Elavl1 ELAV-like protein 1 in Rattus norvegicus

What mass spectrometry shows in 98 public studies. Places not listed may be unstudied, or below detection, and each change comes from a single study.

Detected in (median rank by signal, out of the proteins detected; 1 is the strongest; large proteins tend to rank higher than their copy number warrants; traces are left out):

- heart primordium  #290 of 7200 (1 study)
- thymus  #230 of 3800 (1 study)
- primitive heart tube  #330 of 7100 (1 study)
- INS-1 832/13 cells  #270 of 3200 (1 study)
- INS-1 cells  #360 of 5000 (1 study)
- bone marrow mesenchymal stromal cells  #580 of 7300 (1 study)
- astrocytes  #420 of 3700 (1 study)
- oligodendrocyte precursor cells  #440 of 3400 (1 study)
- INS-1E cells  #640 of 6300 (2 studies, 500 to 780)
- atrial cardiomyocytes  #600 of 4400 (1 study)
- testis  #500 of 3000 (4 studies, 240 to 530)
- NR8383 cells  #730 of 6000 (1 study)
- RCS cells  #560 of 3400 (1 study)
- prostate  #610 of 3900 (1 study)
- cortical neurons  #670 of 4700 (1 study)
- cerebellum molecular layer  #750 of 5100 (1 study)
- lung  #770 of 5100 (3 studies, 510 to 970)
- spleen  #550 of 2600 (1 study)
- ependymal cells  #390 of 1100 (1 study)
- retina  #310 of 690 (1 study)
- PC12 cells  #750 of 3700 (2 studies, 530 to 970)
- C6 cells  #450 of 1300 (1 study)
- cardiomyocyte-neuron co-culture  #620 of 2500 (1 study)
- glomerulus  #1000 of 6200 (1 study)
- skin  #370 of 780 (1 study)
- heart ventricle  #610 of 2100 (1 study)
- ovary  #660 of 2400 (1 study)
- spermatocytes  #900 of 4300 (1 study)
- cerebral cortex  #860 of 3900 (1 study)
- spermatids  #900 of 4200 (1 study)
- cardiomyocytes  #920 of 4000 (3 studies, 430 to 1200)
- kidney  #920 of 4000 (6 studies, 770 to 1500)
- submandibular gland  #1000 of 4700 (1 study)
- kidney tubules  #1200 of 5900 (1 study)
- trigeminal ganglion  #1100 of 4800 (1 study)
- periodontal ligament  #380 of 600 (1 study)
- spinal cord  #1200 of 5500 (4 studies, 440 to 2800)
- nucleus accumbens  #1200 of 5900 (2 studies, 1100 to 1300)
- cerebellar white matter  #1200 of 4900 (1 study)
- medial amygdala  #1100 of 4500 (1 study)
- left atrium  #1300 of 5600 (1 study)
- hippocampus  #1200 of 4400 (9 studies, middle half 1100 to 1400)
- lateral septum  #1100 of 3800 (1 study)
- skeletal muscle  #920 of 2600 (2 studies, 790 to 1000)
- medial prefrontal cortex  #1200 of 4500 (1 study)
- Sertoli cells  #1200 of 4400 (1 study)
- liver  #1100 of 3300 (13 studies, middle half 970 to 1300)
- brain  #1100 of 3300 (8 studies, middle half 1100 to 1300)
- right atrium  #1500 of 5700 (1 study)
- heart  #1300 of 4100 (10 studies, middle half 1200 to 1700)
- right ventricle  #1500 of 5300 (1 study)
- left ventricle  #1600 of 5400 (1 study)
- visual cortex  #1000 of 1900 (1 study)
- frontal cortex  #1800 of 5800 (2 studies, 820 to 2800)
- neocortex  #1400 of 3300 (1 study)
- colon  #1100 of 1800 (1 study)
- cultured neuronal cells  #2000 of 6300 (1 study)
- spinal dorsal horn  #1100 of 1700 (1 study)
- neurointermediate lobe of pituitary  #2600 of 7400 (2 studies, 1900 to 3200)
- heart left ventricle  #1700 of 3300 (4 studies, 1400 to 2100)

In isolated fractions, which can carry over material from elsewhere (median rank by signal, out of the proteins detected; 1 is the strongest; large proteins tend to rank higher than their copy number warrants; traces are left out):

- forebrain, nucleus  #37 of 850 (1 study)
- INS-1E cells, nucleus  #150 of 9300 (1 study)
- spermatids, manchette  #150 of 1700 (1 study)
- liver, microsomes  #520 of 5400 (1 study)
- INS-1E cells, membranes  #1100 of 9300 (1 study)
- cultured neurons, membranes  #690 of 2300 (1 study)
- hippocampus, synaptoneurosomes  #1100 of 3800 (1 study)

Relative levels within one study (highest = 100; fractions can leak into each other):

- testis 100, spleen 71, lung 49, kidney 43, down to skeletal muscle 23
- testis 100, lung 46, kidney 39, skeletal muscle 29
- testis 100, brain 54, kidney 47, liver 43
- fractions of INS-1E cells: nucleus 100, whole 10, membranes 7, cytoplasm 2

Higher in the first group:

- 3 days of differentiation vs undifferentiated myoblasts [membrane-enriched fraction of rat L6 myoblast cell line differentiated into myotubes]: 1.4x (n=3)
- 7-day myotubes vs undifferentiated myoblasts [membrane-enriched fraction of rat L6 myoblast cell line differentiated into myotubes]: 1.5x (n=3)

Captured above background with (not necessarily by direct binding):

- AKAP2 immunoprecipitation vs control IgG [anti-AKAP2 immunoprecipitations from primary rat cardiac fibroblasts]: quantified only in AKAP2 IP (n=3)
- UV crosslinked vs non-crosslinked, phenylephrine-treated cells [RNA-interactome-capture pull-downs from cultured neonatal rat cardiomyocytes]: 2.8x (n=2)
- PDE3A1-mCherry pull-down vs mCherry alone [RFP-Trap pull-downs from neonatal rat ventricular myocytes]: quantified only in PDE3A1 bait (n=3)

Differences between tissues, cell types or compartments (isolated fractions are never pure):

- cytoplasm vs total lysate [Rattus norvegicus INS-1E cells]: 5.8x lower (n=3)
- membrane fraction vs total lysate [Rattus norvegicus INS-1E cells]: 1.9x lower (n=3)
- nucleus vs total lysate [Rattus norvegicus INS-1E cells]: 9x higher (n=3)
- skeletal muscle vs liver, both fresh frozen [Rattus norvegicus]: 1.8x lower (n=4)
- testis vs liver, both fresh frozen [Rattus norvegicus]: 2.7x higher (n=4)
- testis vs kidney [Rattus norvegicus]: 2.6x higher (n=4)
- testis vs liver [Rattus norvegicus]: 2.1x higher (n=3)